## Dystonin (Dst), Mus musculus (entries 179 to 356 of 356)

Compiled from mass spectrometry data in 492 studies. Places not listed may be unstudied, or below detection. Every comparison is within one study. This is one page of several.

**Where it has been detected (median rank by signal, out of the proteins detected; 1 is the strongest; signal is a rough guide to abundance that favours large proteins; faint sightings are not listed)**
- blastocyst; rank 2600 of 4200 (1 study)
- cytotoxic T cells; rank 3000 of 5800 (2 studies, 1700 to 4400)
- small cell lung cancer cells; rank 3100 of 5700 (1 study)
- mIMCD-3 cells; rank 2800 of 4700 (1 study)
- kidney glomerulus; rank 3800 of 8800 (1 study)
- bone marrow-derived macrophages; rank 3700 of 7200 (2 studies, 3500 to 3800)
- liver endothelial cells; rank 2800 of 4100 (1 study)
- circle of Willis; rank 2800 of 4000 (1 study)
- sperm; rank 2900 of 4200 (1 study)
- BV-2 cells; rank 3500 of 6100 (2 studies, 3500 to 3600)
- ileum; rank 3600 of 6100 (1 study)
- pelvis; rank 3600 of 6100 (1 study)
- pancreas; rank 4100 of 7400 (2 studies, 3900 to 4300)
- kidney tubules; rank 3800 of 6100 (2 studies, 3500 to 4200)
- J774A.1 cells; rank 3900 of 5900 (1 study)
- spermatogonia; rank 4400 of 7300 (1 study)
- spinal cord macrophages; rank 4800 of 8400 (1 study)
- liver sinusoidal endothelial cells; rank 4200 of 6500 (1 study)
- CD4+ T cells; rank 4500 of 7100 (3 studies, 150 to 5100)
- T cells; rank 4300 of 6100 (1 study)
- bone marrow; rank 5000 of 7600 (2 studies, 3700 to 6300)
- cultured microglia; rank 4800 of 7000 (1 study)
- blood progenitor cells; rank 5600 of 8300 (1 study)

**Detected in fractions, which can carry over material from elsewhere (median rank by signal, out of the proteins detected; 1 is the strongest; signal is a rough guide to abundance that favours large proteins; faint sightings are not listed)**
- spinal cord, insoluble fraction; rank 34 of 3800 (1 study)
- cerebral cortex, synaptoneurosomes; rank 54 of 8600 (1 study)
- brain, membranes; rank 96 of 3900 (3 studies, 43 to 480)
- epiblast stem cells, chromatin; rank 200 of 4000 (1 study)
- T-cell blasts, exosomes; rank 190 of 3100 (1 study)
- gastrocnemius muscle, soluble fraction; rank 230 of 4300 (1 study)
- heart, membranes; rank 250 of 4900 (1 study)
- cerebellum, synaptic membranes; rank 260 of 3000 (1 study)
- heart left ventricle, soluble fraction; rank 310 of 3800 (1 study)
- brain, extracellular vesicles; rank 300 of 3700 (1 study)
- embryonic stem cells, nucleus; rank 280 of 3100 (1 study)
- heart, decellularized extracellular matrix; rank 310 of 2600 (1 study)
- cerebral cortex, synaptosomes; rank 500 of 6400 (2 studies, 200 to 810)
- bone marrow, membranes; rank 610 of 8900 (1 study)
- gonadal white adipocytes, culture medium; rank 530 of 6900 (1 study)
- striatum, synaptic membranes; rank 370 of 3000 (1 study)
- brain, synaptic vesicles; rank 400 of 3100 (1 study)
- skeletal muscle, insoluble fraction; rank 300 of 1800 (1 study)
- prefrontal cortex, synaptic membranes; rank 460 of 3100 (1 study)
- hippocampus, synaptic membranes; rank 450 of 2900 (1 study)
- brain, synaptoneurosomes; rank 660 of 4300 (1 study)
- embryonic stem cells, nuclear extract; rank 660 of 3800 (1 study)
- dermal microvascular endothelial cells, extracellular vesicles; rank 620 of 3300 (1 study)
- early differentiated embryonic stem cells, chromatin; rank 740 of 4200 (1 study)
- hippocampus, synaptosomes; rank 950 of 4900 (4 studies, 240 to 1100)
- pluripotent stem cells, chromatin; rank 1000 of 5600 (1 study)
- kidney, nuclear extract; rank 1200 of 7200 (1 study)
- striatum, synaptosomes; rank 1300 of 7800 (1 study)
- T-cell blasts, T-cell immunological synaptosomes; rank 830 of 3300 (1 study)
- embryonic stem cells, chromatin; rank 890 of 3700 (2 studies, 880 to 900)
- stem cells, chromatin; rank 990 of 4600 (1 study)
- cancer-associated fibroblasts, culture medium; rank 900 of 3400 (1 study)
- cerebral cortex, cytosol; rank 1400 of 8200 (1 study)
- hippocampus, cytosol; rank 1400 of 7800 (1 study)
- C2C12 cells, nucleus; rank 1300 of 5800 (1 study)
- lung, nuclear extract; rank 1600 of 7400 (1 study)
- inferior colliculus, synaptosome-enriched P2 fraction; rank 1300 of 4700 (1 study)
- brain and spinal cord, myelin; rank 1300 of 4400 (1 study)
- small intestinal epithelial cells, membranes; rank 1800 of 6400 (1 study)
- liver, nuclear extract; rank 1900 of 6500 (1 study)

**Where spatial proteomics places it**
- actin-binding proteins; cortical neurons
- cytoplasm; liver

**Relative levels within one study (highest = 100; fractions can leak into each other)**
- podocytes 100, glomerular endothelial cells 9
- brain 100, kidney 51, liver 29
- microglia 100, cultured microglia 43, BV-2 cells 10
- brain 100, kidney 66, liver 54
- brain 100, skeletal muscle 67, subcutaneous white adipose tissue 55, gonadal adipose tissue 54, down to liver 30
- fractions of neural stem cells: cytosol 100, whole 58, nucleus 40
- fractions of 4T1 cells: large extracellular vesicles 100, 2800 g pellet 90, blebbisomes 83, motile vesicles 46, down to small extracellular vesicles 26

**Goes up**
- primary B cells from mouse lymph nodes, activated in culture | LPS + IL-4 stimulation vs naive | 16× (n=3)
- bone marrow-derived macrophages differentiated in vitro with M-CSF from C57BL/6J mice | LPS (10 ng/ml, 24 h) vs untreated | 1.6× (n=4)
- myelin purified from brains of mice | Fa2h knockout vs wild type, at 13 months of age | 1.3× (n=3)
- interscapular brown adipose tissue of mice | high-fat diet vs normal chow diet | 1.5× (n=4)
- brown adipose tissue of mice | 12 weeks high-fat diet vs chow diet, in wild type | 1.6× (n=4)
- 46C mouse embryonic stem cells | 2i + LIF medium vs serum + LIF medium | 1.5× (n=2)
- mouse embryonic stem cell-derived gastruloids | 96 h vs 0 h | 1.5× (n=3)
- immortalized adult-derived mouse microglial (IMG) cells | Kdm5b knockout pool vs wild type | 1.5× (n=3)
- immortalized adult-derived mouse microglial (IMG) cells | LPS (24 h) vs untreated, in wild type cells | 2.4× (n=3)
- immortalized adult-derived mouse microglial (IMG) cells | LPS (24 h) vs untreated, in Kdm5b knockout cells | 2.1× (n=3)
- immortalised bone marrow-derived macrophages (iBMDM) from mice, control sgRNA | LPS (12 h) vs untreated | 1.5× (n=4)
- inguinal white adipose tissue of adult male C57BL/6J mice | high-fat diet-induced obesity vs chow-fed control | 1.8× (n=5)
- livers of 5-week-old HyD-LIR flox/flox mice | hepatocyte-specific HyD-LIR-Venus expression (Alb-Cre) vs HyD-LIR flox/flox control without Cre | 6×
- livers of adult female mice after 24 h fasting | hepatocyte Tsc1 knockout with RagA GTP vs wild type | 1.6× (n=4)
- liver of mice | liver-specific Lonp1 knockout vs wild type | 1.6× (n=3)
- cytoplasmic fraction of livers from 3-month-old C57BL/6 mice | hepatocyte-specific Atg7 knockout vs control | 2.4×
- cytoplasmic fraction of livers from 3-month-old C57BL/6 mice | hepatocyte Atg7 knockout with p62 S351A vs control | 1.6×
- lung tissue of mice | bleomycin vs saline, in Vcan heterozygous mice | 1.5× (n=3)
- mouse macrophages in culture | Neisseria OMVs (50 µg/mL, 24 h) vs PBS | 1.9× (n=3)
- oocyte-like cells (mini-oocytes) induced in culture from mouse embryonic stem cells vs fully grown oocytes collected from ovaries of mice | 4F mini-oocytes (day 21) vs in vivo fully grown oocytes | 2× (n=3)
- oocyte-like cells (mini-oocytes) induced in culture from mouse embryonic stem cells vs fully grown oocytes collected from ovaries of mice | 8F mini-oocytes (day 21) vs in vivo fully grown oocytes | 1.8× (n=3)
- purified monocytic myeloid-derived suppressor cells differentiated ex vivo from bone marrow of C57BL/6 mice vs ex vivo differentiated bone marrow-derived myeloid cells of C57BL/6 mice cultured in B16F0-MCSF conditioned medium | monocytic MDSC vs TAM | 25× (n=3)
- polysome fraction from neocortex of CD-1 mice | E17 vs E15.5 | 3.1× (n=3)
- mouse NIH-3T3 fibroblasts | valinomycin vs vehicle | 2× (n=3)
- oocytes isolated from mouse ovaries | postnatal day 5 vs day 2 | 2.3× (n=6)
- pancreas of mice | cerulein-induced acute pancreatitis vs sham | 1.6× (n=6)
- primary myoblasts isolated from mouse gastrocnemius muscle and expanded in culture | ERK inhibitor (24 h) vs DMSO | 1.7× (n=3)
- sorted male germ cells from mouse testis | round spermatids vs late diplotene spermatocytes | 2.4× (n=3)
- subcutaneous white adipose tissue of adult male C57BL/6 mice | high-fat diet vs control diet | 2.5× (n=6)
- subcutaneous white adipose tissue of adult male C57BL/6 mice | high-fat diet in low responders vs control diet | 2.4× (n=5)
- visceral white adipose tissue of adult male C57BL/6 mice | high-fat diet vs control diet | 1.5× (n=6)
- visceral white adipose tissue of adult male C57BL/6 mice | high-fat diet in low responders vs control diet | 1.6× (n=6)

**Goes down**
- secreted proteins in concentrated culture supernatant of mouse 9091 pancreatic cancer cells | trametinib plus nintedanib (3 days) vs untreated | 3.2× (n=3)
- secreted proteins in concentrated culture supernatant of mouse 9091 pancreatic cancer cells | trametinib plus nintedanib (7 days) vs untreated | 6.4× (n=3)
- C2C12 mouse myotubes | sorafenib vs DMSO | 1.5× (n=3)
- decellularized extracellular matrix of colon from mice | DSS colitis day 80 vs healthy | 2.2× (n=5)
- mouse embryonic stem cells (E14TG2a) differentiated towards epiblast-like cells | 48 h of epiblast-like cell induction vs untreated | 2.2× (n=4)
- forepaws of mice | RDEB vs wild type, 10 weeks old | 3.2× (n=3)
- gastrocnemius muscle of adult male mice | COX10 knockout vs wild type | 1.9× (n=3)
- mouse embryonic stem cell-derived gastruloids | 120 h vs 0 h | 1.6× (n=3)
- medium conditioned for 24 h by gonadal white adipose tissue adipocytes from high-fat-diet-fed mice | medium from Atg7 knockout adipocytes vs medium from wild type adipocytes, both on high-fat diet | 3.7× (n=4)
- heart tissue of mice | heterozygous Chchd10 mutant knock-in vs wild type | 1.4× (n=4)
- cytoplasmic fraction of livers from 3-month-old C57BL/6 mice | p62 T352A knock-in vs p62 wild type, both with hepatocyte Atg7 knockout | 2.1×
- mouse embryonic fibroblast (MEF) cells | osmotic stress (sucrose 450 mosm/L, 24 h) vs control medium, both mock transfected | 1.9× (n=5)
- mouse embryonic fibroblast (MEF) cells | osmotic stress (sucrose 450 mosm/L, 24 h) vs control medium, both Bpgm knockdown | 1.9× (n=5)
- allograft tumors of mouse melanoma cells grown in C57BL/6 mice | Ndufs4 knockout vs non-targeting control | 1.3× (n=4)
- mouse NIH-3T3 fibroblasts | valinomycin with oleic acid vs valinomycin alone | quantified only in Valinomycin (n=3)
- oocytes isolated from mouse ovaries | postnatal day 15 vs day 10 | 2.4× (n=6)
- back skin of adult mice | imiquimod with vehicle gel vs vehicle gel only | 1.5× (n=6)

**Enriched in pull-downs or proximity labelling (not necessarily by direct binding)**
- streptavidin pull-downs of biotinylated proteins from isolated cortical blood vessels of adult mice with astrocyte-specific AAV expression | astrocyte TurboID endfoot pull-down vs tdTomato control pull-down, both PBS-injected | quantified only in TurboID PBS (n=3)
- streptavidin pull-downs of biotinylated proteins from isolated cortical blood vessels of adult mice with astrocyte-specific AAV expression | astrocyte TurboID endfoot pull-down vs tdTomato control pull-down, both LPS-injected | quantified only in TurboID LPS (n=3)
- co-immunoprecipitates from cultured mouse hippocampal neurons (DIV 20) | alpha-adducin pull-down vs control IgG | quantified only in adducin bait (n=2)
- streptavidin pull-downs of biotinylated proteins from mouse im-PSC-C2 pancreatic fibroblasts | BirA*-ponsin proximity labelling vs BirA* alone | 4.3× (n=3)
- immunoprecipitates from liver nuclear extracts of mice | anti-PER2 immunoprecipitation vs IgG control, wild-type extract | 2.5× (n=2)
- immunoprecipitates from liver nuclear extracts of mice | anti-PER2 immunoprecipitation from wild-type vs Per1/2 knockout extract | quantified only in PER2 IP wild-type (n=2)
- streptavidin pull-downs with biotinylated RNA oligonucleotides from lysate of mouse NSC-34 cells | Biotin-pd7SK pull-down vs scrambled Biotin-scr control | 79× (n=3)
- streptavidin pull-downs from plantar paw skin of adult mice fed biotin water | Advillin-Cre TurboID vs Cre-negative control, both given biotin water | quantified only in TurboID peripheral terminals (n=9)
- pull-downs with biotinylated peptides from sciatic nerve axoplasm of mice | R3 peptide pull-down vs A3 control peptide pull-down | quantified only in R3 peptide (n=3)
- streptavidin pull-downs from sternocleidomastoid muscle of biotin-injected mice | neurofascin-155-TurboID proximity labelling vs no-TurboID control | quantified only in Nfasc-TurboID (n=2)

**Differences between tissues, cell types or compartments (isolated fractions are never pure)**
- extracellular vesicles from mouse 4T1 breast cancer cells | MoVes vs small EVs | 2× higher (n=3)
- extracellular vesicles from mouse 4T1 breast cancer cells | MoVes vs large EVs | 2.5× lower (n=3)
- Mus musculus | isolated brain endothelial cells vs full brain tissue | 2.6× lower (n=4)
- Mus musculus | dorsal spinal cord vs dorsal root ganglia | 1.8× lower (n=6)
- FACS-sorted cells from mouse embryonic stem cell-derived gastruloids | RFP-positive vs reporter-negative cells | 1.9× lower (n=3)
- Mus musculus | kidney vs brain | 2× lower (n=2)
- Mus musculus | kidney vs brain | 1.5× lower (n=2)
- Mus musculus nuclear extract | kidney vs liver, ZT4 | 2.1× higher (n=3)
- Mus musculus nuclear extract | kidney vs liver, ZT7 | 2.6× higher (n=3)
- Mus musculus nuclear extract | kidney vs liver, ZT10 | 2.1× higher (n=3)
- Mus musculus | liver vs brain | 3.4× lower (n=2)
- Mus musculus | liver vs brain | 1.9× lower (n=2)
- Mus musculus nuclear extract | lung vs liver, ZT10 | 2× higher (n=3)
- mouse neural stem cells | nucleus vs cytosol | 2.3× lower (n=4)
- Mus musculus | podocytes vs endothelial cells | 8× higher (n=5)
- Mus musculus T-cell blasts | TIS vs parental cell lysate | 2.3× higher (n=3)
- Mus musculus T-cell blasts | exosomes vs parental cell lysate | 17× higher (n=3)
- Mus musculus T-cell blasts | TIS vs parental cell lysate | 24× higher (n=3)
- Mus musculus T-cell blasts | exosomes vs parental cell lysate | quantified only in CD8 T cells (n=3)

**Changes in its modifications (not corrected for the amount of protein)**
- S1381 phosphorylation (Q91ZU6): mouse NMuMG mammary epithelial cells stably expressing the indicated construct | Fgfr2 lacking exon 18 overexpression vs GFP | 1.6× higher (n=4)
- S1970 phosphorylation (Q91ZU6): mouse 3T3-L1 adipocytes differentiated in culture | dexamethasone vs untreated, both insulin-stimulated | 1.6× lower (n=4)
- S1970 phosphorylation (Q91ZU6): mouse 3T3-L1 adipocytes differentiated in culture | dexamethasone vs untreated, both unstimulated | 1.8× lower (n=4)
- S1970 phosphorylation (Q91ZU6): ULK1/ULK2 double knockout mouse embryonic fibroblasts | HBSS starvation (1 h) vs fed DMEM, in ULK1-re-expressing cells | 1.7× higher (n=5)
- S1970 phosphorylation (Q91ZU6): muscle bundles of mice | compound 258 (30 min) vs vehicle (30 min) | 4× lower (n=5)
- S2241 phosphorylation (Q91ZU6): Erk1-knockout, Erk2-null mouse embryonic stem cells expressing analogue-sensitive Erk2 Q103A and inducible cRAF-ErT2 | 4OHT induction of cRAF-ErT2 (2 h) vs non-induced, both with DMSO | 2.3× higher (n=3)
- S2241 phosphorylation (Q91ZU6): Erk1-knockout, Erk2-null mouse embryonic stem cells expressing analogue-sensitive Erk2 Q103A and inducible cRAF-ErT2 | 1-NM-PP1 vs DMSO pretreatment, both with 4OHT induction | 2.2× lower (n=3)
- S237 phosphorylation (Q91ZU6): quiescent primary lung fibroblasts from mice, grown to confluence in culture | 32 °C vs 37 °C, both in 350 mOsm/l medium | 1.5× lower (n=2)
- S2862 phosphorylation (Q91ZU6): mouse 3T3-L1 adipocytes differentiated in culture | dexamethasone vs untreated, both insulin-stimulated | 2.3× lower (n=4)
- S3034 phosphorylation (Q91ZU6): muscle bundles of mice | compound 258 (2 h) vs vehicle (2 h) | 24× higher (n=5)
- S3034 phosphorylation (Q91ZU6): muscle bundles of mice | compound 258 (30 min) vs vehicle (30 min) | 32× higher (n=5)
- S3065 phosphorylation (Q91ZU6): embryonic hearts of E13.5 mice | Dp1Tyb (three Dyrk1a copies) vs Dp1Tyb with Dyrk1a reduced to two copies | 1.7× higher (n=5)
- S3065 phosphorylation (Q91ZU6): left ventricle tissue of adult mice | enalapril and metoprolol vs saline, in sham-operated mice | 4.3× lower (n=6)
- S3065 phosphorylation (Q91ZU6): quiescent primary lung fibroblasts from mice, grown to confluence in culture | 450 mOsm/l medium vs 350 mOsm/l control, both at 37 °C | 2.2× higher (n=2)
- S3894 phosphorylation (Q91ZU6): mouse 3T3-L1 adipocytes differentiated in culture | TNF vs untreated, both insulin-stimulated | 1.5× higher (n=4)
- S4378 phosphorylation (Q91ZU6): ULK1/ULK2 double knockout mouse embryonic fibroblasts | HBSS starvation (1 h) vs fed DMEM, in ULK1-re-expressing cells | 2× higher (n=5)
- S4680 phosphorylation (Q91ZU6): brain hemispheres of mice | K3 tauopathy transgenic vs wild type, both vehicle-treated | 1.3× lower (n=4)
- S4987 phosphorylation (Q91ZU6): ULK1/ULK2 double knockout mouse embryonic fibroblasts | HBSS starvation (1 h) vs fed DMEM, in ULK1-re-expressing cells | 1.7× higher (n=5)
- S7186 phosphorylation (Q91ZU6): mouse embryonic stem cells (E14TG2a) differentiated towards epiblast-like cells | 72 h of epiblast-like cell induction vs untreated | 5.6× lower (n=4)
- S7317 phosphorylation (Q91ZU6): Erk1-knockout, Erk2-null mouse embryonic stem cells expressing analogue-sensitive Erk2 Q103A and inducible cRAF-ErT2 | 1-NM-PP1 vs DMSO pretreatment, both with 4OHT induction | 1.7× higher (n=3)
- S7333 phosphorylation (Q91ZU6): mouse 3T3-L1 adipocytes differentiated in culture | insulin (100 nM, 10 min) vs no insulin, in MPQ-treated cells | 1.7× lower (n=4)
- S7333 phosphorylation (Q91ZU6): mouse 3T3-L1 adipocytes differentiated in culture | TNF vs untreated, both insulin-stimulated | 1.5× higher (n=4)
- S7333 phosphorylation (Q91ZU6): quiescent primary lung fibroblasts from mice, grown to confluence in culture | 32 °C vs 37 °C, both in 350 mOsm/l medium | 1.4× higher (n=2)
- S7333 phosphorylation (Q91ZU6): mouse NIH3T3 cell clones stably expressing human Erk1 | BVD-523 vs no inhibitor, Erk1 R84S, day 3 | 5.1× lower (n=3)
- S7336 phosphorylation (Q91ZU6): mouse 3T3-L1 adipocytes differentiated in culture | insulin (100 nM, 10 min) vs no insulin, in MPQ-treated cells | 1.7× lower (n=4)
- S7336 phosphorylation (Q91ZU6): mouse 3T3-L1 adipocytes differentiated in culture | TNF vs untreated, both insulin-stimulated | 1.5× higher (n=4)
- T2521 phosphorylation (Q91ZU6): ULK1/ULK2 double knockout mouse embryonic fibroblasts | HBSS starvation (1 h) vs fed DMEM, in ULK1-re-expressing cells | 1.5× higher (n=5)
- T2635 phosphorylation (Q91ZU6): mouse 3T3-L1 adipocytes differentiated in culture | dexamethasone vs untreated, both unstimulated | 2.1× lower (n=4)